## HIST1H1B Uncharacterized protein in Sus scrofa

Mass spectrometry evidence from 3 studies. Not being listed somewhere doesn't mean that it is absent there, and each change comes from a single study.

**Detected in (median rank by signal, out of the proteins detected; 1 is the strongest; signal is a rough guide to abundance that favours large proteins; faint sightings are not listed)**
• peripheral blood mononuclear cells  no. 26 of 2800 (1 study)
• granulosa cells  no. 390 of 4300 (1 study)
• bladder urothelium  no. 270 of 490 (1 study)